U6 snRNA-associated Sm-like protein LSm1 (lsm-1), Caenorhabditis elegans

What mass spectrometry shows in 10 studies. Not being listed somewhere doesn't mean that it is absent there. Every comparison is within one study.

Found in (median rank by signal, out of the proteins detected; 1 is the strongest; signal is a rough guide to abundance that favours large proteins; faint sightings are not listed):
  embryo: no. 1200 of 1900 (1 study)
  whole organism: no. 2200 of 5200 (2 studies, 2000 to 2400)
  whole body: no. 2300 of 5100 (3 studies, 1100 to 3400)
  young adult: no. 2300 of 4900 (1 study)
  whole animal: no. 3600 of 5200 (2 studies, 2900 to 4200)

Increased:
  whole adult C. elegans worms | day 15 vs day 1 of adulthood, wild type | 1.7x (n=4)
  whole wild-type Caenorhabditis elegans worms grown on E. coli | metformin (100 mM) vs untreated, in wild-type worms | 2.4x (n=3)